**Streptomyces albus SSHG_01067, Branched chain amino acid binding protein [D6AVW3]**

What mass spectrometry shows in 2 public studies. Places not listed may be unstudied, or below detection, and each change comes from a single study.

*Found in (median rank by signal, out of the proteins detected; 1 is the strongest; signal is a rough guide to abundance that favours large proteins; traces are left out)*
cultured cells: rank 210 of 1800 (2 studies, 100 to 310)

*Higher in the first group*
Streptomyces albus cultures grown in test tubes for 1 day; 1 copy of CYP119 vs control strain without CYP119: 1.7x (n=6)
Streptomyces albus cultures grown in test tubes for 1 day; 3 copies of CYP119 vs control strain without CYP119: 2.3x (n=6)